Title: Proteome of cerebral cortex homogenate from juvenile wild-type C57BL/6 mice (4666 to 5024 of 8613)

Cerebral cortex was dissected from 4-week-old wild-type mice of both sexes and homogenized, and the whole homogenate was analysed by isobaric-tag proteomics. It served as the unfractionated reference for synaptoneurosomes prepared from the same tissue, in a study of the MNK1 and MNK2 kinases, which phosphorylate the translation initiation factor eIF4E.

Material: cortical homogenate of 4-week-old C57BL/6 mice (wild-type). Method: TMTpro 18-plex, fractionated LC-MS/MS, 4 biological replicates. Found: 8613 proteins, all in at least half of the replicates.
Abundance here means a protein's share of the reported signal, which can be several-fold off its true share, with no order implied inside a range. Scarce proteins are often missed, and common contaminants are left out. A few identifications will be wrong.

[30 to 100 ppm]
5730455P16Rik, Protein Njmu-R1 [Q9CYI0]
Abca3, Phospholipid-transporting ATPase ABCA3 [Q8R420]
Abca8b, ABC-type organic anion transporter ABCA8B [Q8K440]
Abcb6, ATP-binding cassette sub-family B member 6 [Q9DC29]
Abhd11, sn-1-specific diacylglycerol lipase ABHD11 [Q8K4F5]
Abhd17a, Alpha/beta hydrolase domain-containing protein 17A [Q99JW1]
Acad11, Acyl-CoA dehydrogenase family member 11 [Q80XL6]
Acbd5, Acyl-CoA-binding domain-containing protein 5 [A0A2I3BRB9]
Adam9, Disintegrin and metalloproteinase domain-containing protein 9 [Q61072]
Adarb1, Double-stranded RNA-specific editase 1 [Q91ZS8]
Aif1, Allograft inflammatory factor 1 [O70200]
Akt1s1, Proline-rich AKT1 substrate 1 [Q9D1F4]
Alg1, Chitobiosyldiphosphodolichol beta-mannosyltransferase [Q921Q3]
Alg10b, Dol-P-Glc:Glc(2)Man(9)GlcNAc(2)-PP-Dol alpha-1,2-glucosyltransferase [Q3UGP8]
Ano3, Anoctamin-3 [A2AHL1]
Ano6, Anoctamin-6 [Q6P9J9]
Anxa1, Annexin A1 [P10107]
Ap3s2, AP-3 complex subunit sigma-2 [Q8BSZ2]
Arglu1, Arginine and glutamate-rich protein 1 [Q3UL36]
Arhgap20, Rho GTPase-activating protein 20 [Q6IFT4]
Arhgef10, Rho guanine nucleotide exchange factor 10 [Q8C033]
Arih2, E3 ubiquitin-protein ligase ARIH2 [Q9Z1K6]
Atp11b, Phospholipid-transporting ATPase IF [Q6DFW5]
Atp6v0a2, V-type proton ATPase 116 kDa subunit a 2 [P15920]
Atp9b, Probable phospholipid-transporting ATPase IIB [P98195]
B4galnt1, Beta-1,4 N-acetylgalactosaminyltransferase 1 [Q09200]
Bad, Bcl2-associated agonist of cell death [Q61337]
Bbs9, Protein PTHB1 [Q811G0]
Bicd1, Protein bicaudal D homolog 1 [Q8BR07]
C1qa, Complement C1q subcomponent subunit A [P98086]
C1qtnf4, Complement C1q tumor necrosis factor-related protein 4 [Q8R066]
Ca8, Carbonic anhydrase-related protein [P28651]
Cacng3, Voltage-dependent calcium channel gamma-3 subunit [Q9JJV5]
Camlg, Guided entry of tail-anchored proteins factor CAMLG [P49070]
Castor2, Cytosolic arginine sensor for mTORC1 subunit 2 [Q8CAB8]
Cav1, Caveolin-1 [P49817]
Ccdc186, Coiled-coil domain-containing protein 186 [Q8C9S4]
Ccdc25, Coiled-coil domain-containing protein 25 [Q78PG9]
Ccdc85b, Coiled-coil domain-containing protein 85B [Q6PDY0]
Ccdc91, Coiled-coil domain-containing protein 91 [Q9D8L5]
Ccs, Copper chaperone for superoxide dismutase [Q9WU84]
Cd9, CD9 antigen [P40240]
Cdc16, Cell division cycle protein 16 homolog [Q8R349]
Cdc26, Anaphase-promoting complex subunit CDC26 [Q99JP4]
Cdc37l1, Hsp90 co-chaperone Cdc37-like 1 [Q9CZP7]
Cdh4, Cadherin-4 [P39038]
Cdh8, Cadherin-8 [P97291]
Cdk19, Cyclin-dependent kinase 19 [Q8BWD8]
Cds1, Phosphatidate cytidylyltransferase 1 [P98191]
Cep131, Centrosomal protein of 131 kDa [Q62036]
Cfh, Complement factor H [P06909]
Chchd2, Coiled-coil-helix-coiled-coil-helix domain-containing protein 2 [Q9D1L0]
Cic, Protein capicua homolog [Q924A2]
Clcn7, H(+)/Cl(-) exchange transporter 7 [O70496]
Clic6, Chloride intracellular channel protein 6 [Q8BHB9]
Cntn5, Contactin-5 [P68500]
Cntnap3, Contactin associated protein-like 3 [E9PY62]
Coa6, Cytochrome c oxidase assembly factor 6 homolog [Q8BGD8]
Cog1, Conserved oligomeric Golgi complex subunit 1 [Q9Z160]
Cog3, Conserved oligomeric Golgi complex subunit 3 [Q8CI04]
Col6a1, Collagen alpha-1(VI) chain [Q04857]
Col6a2, Collagen alpha-2(VI) chain [Q02788]
Commd10, COMM domain-containing protein 10 [Q8JZY2]
Commd3, COMM domain-containing protein 3 [Q63829]
Commd6, COMM domain-containing protein 6 [Q3V4B5]
Commd7, COMM domain-containing protein 7 [Q8BG94]
Copz1, Coatomer subunit zeta-1 [P61924]
Coq10a, Coenzyme Q-binding protein COQ10 homolog B, mitochondrial [A0A1W2P7G5]
Coq8b, Atypical kinase COQ8B, mitochondrial [Q566J8]
Cox7c, Cytochrome c oxidase subunit 7C, mitochondrial [P17665]
Cpq, Carboxypeptidase Q [Q9WVJ3]
Crabp1, Cellular retinoic acid-binding protein 1 [P62965]
Crybb1, Beta-crystallin B1 [Q9WVJ5]
Csf1r, Macrophage colony-stimulating factor 1 receptor [P09581]
Ctss, Cathepsin S [O70370]
Cx3cl1, Fractalkine [O35188]
Cyp7b1, Cytochrome P450 7B1 [Q60991]
Ddr1, Epithelial discoidin domain-containing receptor 1 [Q03146]
Decr2, Peroxisomal 2,4-dienoyl-CoA reductase [(3E)-enoyl-CoA-producing] [Q9WV68]
Dennd11, DENN domain-containing protein 11 [Q3UHG7]
Dgat1, Diacylglycerol O-acyltransferase 1 [Q9Z2A7]
Dhcr24, Delta(24)-sterol reductase [Q8VCH6]
Dipk1b, Divergent protein kinase domain 1B [Q99ML4]
Dnajc24, DnaJ homolog subfamily C member 24 [Q91ZF0]
Dpf1, Zinc finger protein neuro-d4 [Q9QX66]
Dpf2, Zinc finger protein ubi-d4 [Q61103]
Dpy30, Protein dpy-30 homolog [Q99LT0]
Dtd2, D-aminoacyl-tRNA deacylase 2 [Q8BHA3]
Ednrb, Endothelin receptor type B [P48302]
Eif4e2, Eukaryotic translation initiation factor 4E type 2 [Q8BMB3]
Emc4, ER membrane protein complex subunit 4 [Q9CZX9]
Eml5, Echinoderm microtubule-associated protein-like 5 [Q8BQM8]
Endog, Endonuclease G, mitochondrial [O08600]
Ep400, E1A-binding protein p400 [Q8CHI8]
Exosc10, Exosome complex component 10 [P56960]
Fam241b, Protein FAM241B [Q9D882]
Fbln1, Fibulin-1 [Q08879]
Fbxo21, F-box only protein 21 [Q8VDH1]
Fbxo6, F-box only protein 6 [Q9QZN4]
Flywch1, FLYWCH-type zinc finger-containing protein 1 [Q8CI03]
Fntb, Protein farnesyltransferase subunit beta [Q8K2I1]
Frs2, Fibroblast growth factor receptor substrate 2 [Q8C180]
Gab2, GRB2-associated-binding protein 2 [Q9Z1S8]
Gatm, Glycine amidinotransferase, mitochondrial [Q9D964]
Gcat, 2-amino-3-ketobutyrate coenzyme A ligase, mitochondrial [O88986]
Gcc1, GRIP and coiled-coil domain-containing protein 1 [Q9D4H2]
Gdap2, Ganglioside-induced differentiation-associated protein 2 [Q9DBL2]
Ggt1, Glutathione hydrolase 1 proenzyme [Q60928]
Gng7, Guanine nucleotide-binding protein G(I)/G(S)/G(O) subunit gamma-7 [Q61016]
Gnl3l, Guanine nucleotide-binding protein-like 3-like protein [Q6PGG6]
Golga1, Golgin subfamily A member 1 [Q9CW79]
Golt1b, Vesicle transport protein GOT1B [Q9CR60]
Gpc6, Glypican-6 [Q9R087]
Gpld1, Phosphatidylinositol-glycan-specific phospholipase D [O70362]
Gramd1a, Protein Aster-A [Q8VEF1]
Gspt2, Eukaryotic peptide chain release factor GTP-binding subunit ERF3B [Q149F3]
Gstm2, Glutathione S-transferase Mu 2 [P15626]
Gtf3c2, General transcription factor 3C polypeptide 2 [Q8BL74]
Gtf3c3, General transcription factor IIIC, polypeptide 3 [Q3TMP1]
Gyg1, Glycogenin-1 [Q9R062]
H1-4, Histone H1.4 [P43274]
Hcn4, Potassium/sodium hyperpolarization-activated cyclic nucleotide-gated channel 4 [O70507]
Hddc2, 5'-deoxynucleotidase HDDC2 [Q3SXD3]
Heatr1, HEAT repeat-containing protein 1 [G3X9B1]
Hint3, Adenosine 5'-monophosphoramidase HINT3 [Q9CPS6]
Hmgcs2, Hydroxymethylglutaryl-CoA synthase, mitochondrial [P54869]
Iba57, Iron-sulfur cluster assembly factor IBA57, mitochondrial [Q8CAK1]
Ids, Iduronate 2-sulfatase [Q08890]
Ift172, Intraflagellar transport protein 172 homolog [Q6VH22]
Ints1, Integrator complex subunit 1 [Q6P4S8]
Ints10, Integrator complex subunit 10 [Q8K2A7]
Ireb2, Iron-responsive element-binding protein 2 [Q811J3]
Itfg2, KICSTOR complex protein ITFG2 [Q91WI7]
Itga7, Integrin alpha-7 [Q61738]
Itgam, Integrin alpha-M [P05555]
Itgb5, Integrin beta-5 [O70309]
Itpk1, Inositol-tetrakisphosphate 1-kinase [Q8BYN3]
Kank3, KN motif and ankyrin repeat domain-containing protein 3 [Q9Z1P7]
Kbtbd3, Kelch repeat and BTB domain-containing protein 3 [Q8BHI4]
Kcnip3, Calsenilin [Q9QXT8]
Kctd1, BTB/POZ domain-containing protein KCTD1 [Q5M956]
Kctd8, BTB/POZ domain-containing protein KCTD8 [Q50H33]
Kdm3b, Lysine-specific demethylase 3B [Q6ZPY7]
Klhl9, Kelch-like protein 9 [Q6ZPT1]
Krt18, Keratin, type I cytoskeletal 18 [P05784]
Lamtor5, Ragulator complex protein LAMTOR5 [Q9D1L9]
Las1l, Ribosomal biogenesis protein LAS1L [A2BE28]
Ldhd, Probable D-lactate dehydrogenase, mitochondrial [Q7TNG8]
Lhfpl4, LHFPL tetraspan subfamily member 4 protein [Q5U4E0]
Limk1, LIM domain kinase 1 [P53668]
Lonp2, Lon protease homolog 2, peroxisomal [Q9DBN5]
Lrrc75a, Leucine-rich repeat-containing protein 75A [Q7TSF4]
Lsm8, U6 snRNA-associated Sm-like protein LSm8 [Q6ZWM4]
Lynx1, Ly-6/neurotoxin-like protein 1 [P0DP60]
Macrod1, ADP-ribose glycohydrolase MACROD1 [Q922B1]
Maged2, Melanoma-associated antigen D1 [Q9ER67]
Magee1, Melanoma-associated antigen E1 [Q6PCZ4]
Man1a1, Mannosyl-oligosaccharide 1,2-alpha-mannosidase IA [P45700]
Man2a2, Alpha-mannosidase 2x [Q8BRK9]
Mau2, MAU2 chromatid cohesion factor homolog [Q9D2X5]
Mavs, Mitochondrial antiviral-signaling protein [Q8VCF0]
Mbd2, Methyl-CpG-binding domain protein 2 [Q9Z2E1]
Mboat7, Membrane-bound acylglycerophosphatidylinositol O-acyltransferase MBOAT7 [Q8CHK3]
Mef2d, Myocyte-specific enhancer factor 2D [Q63943]
Mepce, 7SK snRNA methylphosphate capping enzyme [Q8K3A9]
Mindy1, Ubiquitin carboxyl-terminal hydrolase MINDY-1 [Q76LS9]
Mpc1, Mitochondrial pyruvate carrier 1 [P63030]
Mpped2, Metallophosphoesterase MPPED2 [Q9CZJ0]
Mrc1, Macrophage mannose receptor 1 [Q61830]
Mrpl22, Large ribosomal subunit protein uL22m [Q8BU88]
Mrpl28, Large ribosomal subunit protein bL28m [Q9D1B9]
Mrpl44, Large ribosomal subunit protein mL44 [Q9CY73]
Mrps11, Small ribosomal subunit protein uS11m [Q9DCA2]
Mrps2, Small ribosomal subunit protein uS2m [Q924T2]
Mrps25, Small ribosomal subunit protein mS25 [Q9D125]
Mrps31, Small ribosomal subunit protein mS31 [Q61733]
Mrs2, Magnesium transporter MRS2 homolog, mitochondrial [Q5NCE8]
Mrtfa, Myocardin-related transcription factor A [Q8K4J6]
Mrto4, mRNA turnover protein 4 homolog [Q9D0I8]
Mtatp6, ATP synthase F(0) complex subunit a [P00848]
Mterf2, Transcription termination factor 2, mitochondrial [Q8BKY8]
Mycbp, c-Myc-binding protein [Q9EQS3]
Myof, Myoferlin [Q69ZN7]
N4bp3, NEDD4-binding protein 3 [Q8C7U1]
Ndufa11, NADH dehydrogenase [ubiquinone] 1 alpha subcomplex subunit 11 [Q9D8B4]
Nelfb, Negative elongation factor B [Q8C4Y3]
Nfix, Nuclear factor 1 X-type [P70257]
Nme1, Nucleoside diphosphate kinase A [P15532]
Noct, Nocturnin [O35710]
Npc2, NPC intracellular cholesterol transporter 2 [Q9Z0J0]
Npdc1, Neural proliferation differentiation and control protein 1 [Q64322]
Npepl1, Probable aminopeptidase NPEPL1 [Q6NSR8]
Nrbf2, Nuclear receptor-binding factor 2 [Q8VCQ3]
Nsg1, Neuronal vesicle trafficking-associated protein 1 [Q62092]
Nt5m, 5'(3')-deoxyribonucleotidase, mitochondrial [Q8VCE6]
Nucks1, Nuclear ubiquitous casein and cyclin-dependent kinase substrate 1 [Q80XU3]
Nudt12, NAD-capped RNA hydrolase NUDT12 [Q9DCN1]
Nudt2, Bis(5'-nucleosyl)-tetraphosphatase [asymmetrical] [P56380]
Olfm3, Noelin-3 [P63056]
Opa3, Optic atrophy 3 protein homolog [Q505D7]
Osgep, tRNA N6-adenosine threonylcarbamoyltransferase [Q8BWU5]
Otud6b, Deubiquitinase OTUD6B [Q8K2H2]
Pald1, Paladin [P70261]
Palm3, Paralemmin-3 [A2TJV2]
Pam16, Mitochondrial import inner membrane translocase subunit TIM16 [Q9CQV1]
Pank2, Pantothenate kinase 2, mitochondrial [Q7M753]
Pcbd2, Pterin-4-alpha-carbinolamine dehydratase 2 [Q9CZL5]
Pcna, Proliferating cell nuclear antigen [P17918]
Pcnx3, Pecanex-like protein 3 [Q8VI59]
Pcp4l1, Purkinje cell protein 4-like protein 1 [Q6W8Q3]
Pcyt1b, Choline-phosphate cytidylyltransferase B [Q811Q9]
Pde8b, Phosphodiesterase [E9PX38]
Pdzrn3, E3 ubiquitin-protein ligase PDZRN3 [Q69ZS0]
Phf6, PHD finger protein 6 [Q9D4J7]
Pik3cb, Phosphatidylinositol 4,5-bisphosphate 3-kinase catalytic subunit beta isoform [Q8BTI9]
Pja1, E3 ubiquitin-protein ligase Praja-1 [O55176]
Pja2, E3 ubiquitin-protein ligase Praja-2 [Q80U04]
Plg, Plasminogen [P20918]
Plpp6, Polyisoprenoid diphosphate/phosphate phosphohydrolase PLPP6 [Q9D4F2]
Plppr1, Phospholipid phosphatase-related protein type 1 [Q8BFZ2]
Polr2e, DNA-directed RNA polymerases I, II, and III subunit RPABC1 [Q80UW8]
Ppfibp1, Liprin-beta-1 [Q8C8U0]
Ppp1r3g, Protein phosphatase 1 regulatory subunit 3G [Q9CW07]
Ppp3cc, Serine/threonine-protein phosphatase 2B catalytic subunit gamma isoform [P48455]
Ppp4r2, Serine/threonine-protein phosphatase 4 regulatory subunit 2 [Q0VGB7]
Pqbp1, Polyglutamine-binding protein 1 [Q91VJ5]
Prcc, Papillary Renal Cell carcinoma (Translocation-associated) [Q9EQC8]
Prkab1, 5'-AMP-activated protein kinase subunit beta-1 [Q9R078]
Prph, Peripherin [P15331]
Ptcd2, Pentatricopeptide repeat-containing protein 2, mitochondrial [Q8R3K3]
Ptgs1, Prostaglandin G/H synthase 1 [P22437]
Ptpn2, Tyrosine-protein phosphatase non-receptor type 2 [Q06180]
Pxk, PX domain-containing protein kinase-like protein [Q8BX57]
Q9D9H8, Mitochondrial protein C2orf69 homolog
QNG1, Queuosine 5'-phosphate N-glycosylase/hydrolase [G3X8U3]
Rab30, Ras-related protein Rab-30 [Q923S9]
Rab34, Ras-related protein Rab-34 [Q64008]
Rabepk, Rab9 effector protein with kelch motifs [Q8VCH5]
Rai1, Retinoic acid-induced protein 1 [Q61818]
Rbm28, RNA-binding protein 28 [Q8CGC6]
Rbm4, RNA-binding protein 4 [Q8C7Q4]
Rbm6, RNA binding motif protein 6 [S4R1W5]
Rbmx, RNA-binding motif protein, X chromosome [Q9WV02]
Rdh13, Retinol dehydrogenase 13 [Q8CEE7]
Rexo2, Oligoribonuclease, mitochondrial [Q9D8S4]
Rgs8, Regulator of G-protein signaling 8 [Q8BXT1]
Rims4, Regulating synaptic membrane exocytosis protein 4 [P60191]
Riox1, Ribosomal oxygenase 1 [Q9JJF3]
Rit2, GTP-binding protein Rit2 [P70425]
Rlbp1, Retinaldehyde-binding protein 1 [Q9Z275]
Rnf126, E3 ubiquitin-protein ligase RNF126 [Q91YL2]
Rnft2, RING finger and transmembrane domain-containing protein 2 [Q3UF64]
Rpgr, X-linked retinitis pigmentosa GTPase regulator [Q9R0X5]
Rps20, Small ribosomal subunit protein uS10 [P60867]
Rps6ka4, Ribosomal protein S6 kinase alpha-4 [Q9Z2B9]
Rusf1, RUS family member 1 [Q91W34]
S100a4, Protein S100-A4 [P07091]
S100a6, Protein S100-A6 [P14069]
Sanbr, SANT and BTB domain regulator of class switch recombination [Q68FF0]
Satb1, DNA-binding protein SATB1 [Q60611]
Scaf11, SR-related CTD-associated factor 11 [A0A2I3BQU5]
Sco2, Protein SCO2 homolog, mitochondrial [Q8VCL2]
Sec23b, Protein transport protein Sec23B [Q9D662]
Sephs1, Selenide, water dikinase 1 [Q8BH69]
Septin10, Septin-10 [Q8C650]
Serac1, Protein SERAC1 [Q3U213]
Serinc1, Serine incorporator 1 [Q9QZI8]
Serpina1b, Alpha-1-antitrypsin 1-2 [P22599]
Sez6l, Seizure 6-like protein [Q6P1D5]
Sf3b5, Splicing factor 3B subunit 5 [Q923D4]
Sgsm3, Small G protein signaling modulator 3 [Q8VCZ6]
Sh2d3c, SH2 domain-containing protein 3C [Q9QZS8]
Sh3pxd2b, SH3 and PX domain-containing protein 2B [A2AAY5]
Shd, SH2 domain-containing adapter protein D [O88834]
Sin3a, Paired amphipathic helix protein Sin3a [Q60520]
Sirt3, NAD-dependent protein deacetylase sirtuin-3 [Q8R104]
Skic8, Superkiller complex protein 8 [Q9ERF3]
Slc18a2, Synaptic vesicular amine transporter [Q8BRU6]
Slc18a3, Vesicular acetylcholine transporter [O35304]
Slc1a1, Excitatory amino acid transporter 3 [P51906]
Slc24a4, Sodium/potassium/calcium exchanger 4 [Q8CGQ8]
Slc25a10, Mitochondrial dicarboxylate carrier [Q9QZD8]
Slc5a7, High affinity choline transporter 1 [Q8BGY9]
Slc6a3, Sodium-dependent dopamine transporter [Q61327]
Slc7a10, Asc-type amino acid transporter 1 [P63115]
Slc7a11, Cystine/glutamate transporter [Q9WTR6]
Slit3, Slit homolog 3 protein [Q9WVB4]
Slitrk3, SLIT and NTRK-like protein 3 [Q810B9]
Smarcal1, SWI/SNF-related matrix-associated actin-dependent regulator of chromatin subfamily A-like protein 1 [Q8BJL0]
Smc1b, Structural maintenance of chromosomes protein 1B [Q920F6]
Smndc1, Survival of motor neuron-related-splicing factor 30 [Q8BGT7]
Snu13, NHP2-like protein 1 [Q9D0T1]
Snx10, Sorting nexin-10 [Q9CWT3]
Snx17, Sorting nexin-17 [Q8BVL3]
Snx18, Sorting nexin-18 [Q91ZR2]
Snx3, Sorting nexin-3 [O70492]
Sorcs1, VPS10 domain-containing receptor SorCS1 [Q9JLC4]
Spata2l, Spermatogenesis-associated protein 2-like protein [Q8BNN1]
Spg21, Maspardin [Q9CQC8]
Spin1, Spindlin-1 [Q61142]
Spred1, Sprouty-related, EVH1 domain-containing protein 1 [Q924S8]
Sptlc2, Serine palmitoyltransferase 2 [P97363]
Srek1, Splicing regulatory glutamine/lysine-rich protein 1 [Q8BZX4]
Srp19, Signal recognition particle 19 kDa protein [Q9D7A6]
Stard10, START domain-containing protein 10 [Q9JMD3]
Steap3, Metalloreductase STEAP3 [Q8CI59]
Stmn2, Stathmin-2 [P55821]
Stmn3, Stathmin-3 [O70166]
Supt4h1b/Supt4h1a, Transcription elongation factor SPT4-B [Q9Z199]
Sybu, Syntabulin [Q8BHS8]
Sypl1, Synaptophysin-like protein 1 [O09117]
Sytl2, Synaptotagmin-like protein 2 [Q99N50]
Tafa1, Chemokine-like protein TAFA-1 [Q7TPG8]
Tbc1d1, TBC1 domain family member 1 [Q60949]
Thoc6, THO complex subunit 6 homolog [Q5U4D9]
Thtpa, Thiamine-triphosphatase [Q8JZL3]
Tigar, Fructose-2,6-bisphosphatase TIGAR [Q8BZA9]
Timm23, Mitochondrial import inner membrane translocase subunit Tim23 [Q9WTQ8]
Timm29, Mitochondrial import inner membrane translocase subunit Tim29 [Q8BGX2]
Tmeff1, Tomoregulin-1 [Q6PFE7]
Tmem263, Transmembrane protein 263 [Q9DAM7]
Tmt1a, Methyltransferase like 7A1 [Q8C6B0]
Tnk2, Activated CDC42 kinase 1 [O54967]
Tor1a, Torsin-1A [Q9ER39]
Tp53bp2, Apoptosis-stimulating of p53 protein 2 [Q8CG79]
Trafd1, TRAF-type zinc finger domain-containing protein 1 [Q3UDK1]
Triap1, TP53-regulated inhibitor of apoptosis 1 [Q9D8Z2]
Trim25, E3 ubiquitin/ISG15 ligase TRIM25 [Q61510]
Trir, Telomerase RNA component interacting RNase [Q9D735]
Trmt1, tRNA (guanine(26)-N(2))-dimethyltransferase [Q3TX08]
Trmt6, tRNA (adenine(58)-N(1))-methyltransferase non-catalytic subunit TRM6 [Q8CE96]
Ttll1, Polyglutamylase complex subunit TTLL1 [Q91V51]
Ttn, Titin [A2ASS6]
Txn2, Thioredoxin, mitochondrial [P97493]
Ubl3, Ubiquitin-like protein 3 [Q9Z2M6]
Ubqln4, Ubiquilin-4 [Q99NB8]
Ubtd2, Ubiquitin domain-containing protein 2 [Q6PGH0]
Ulk2, Serine/threonine-protein kinase ULK2 [Q9QY01]
Ulk3, Serine/threonine-protein kinase ULK3 [Q3U3Q1]
Unc45a, Protein unc-45 homolog A [Q99KD5]
Uqcc2, Ubiquinol-cytochrome c reductase complex assembly factor 2 [Q9CQY6]
Use1, Vesicle transport protein USE1 [Q9CQ56]
Usp13, Ubiquitin carboxyl-terminal hydrolase 13 [Q5BKP2]
Usp48, Ubiquitin carboxyl-terminal hydrolase 48 [Q3V0C5]
Vstm2a, V-set and transmembrane domain-containing protein 2A [Q8R0A6]
Wasf2, Actin-binding protein WASF2 [Q8BH43]
Wdr18, WD repeat-containing protein 18 [Q4VBE8]
Wdr45b, WD repeat domain phosphoinositide-interacting protein 3 [Q9CR39]
Wdr77, Methylosome protein WDR77 [Q99J09]
Wdtc1, WD and tetratricopeptide repeats protein 1 [Q80ZK9]
Wwp2, NEDD4-like E3 ubiquitin-protein ligase WWP2 [Q9DBH0]
Xkr6, XK-related protein 6 [E9Q6C8]
Xpnpep3, Xaa-Pro aminopeptidase 3 [B7ZMP1]
Xpo4, Exportin-4 [Q9ESJ0]
Yes1, Tyrosine-protein kinase Yes [Q04736]
Yif1b, Protein YIF1B [Q9CX30]
Zc3h11a, Zinc finger CCCH domain-containing protein 11A [Q6NZF1]
Zcchc17, Zinc finger CCHC domain-containing protein 17 [Q9ESX4]
Zmynd8, Zinc finger, MYND-type containing 8 [A2A482]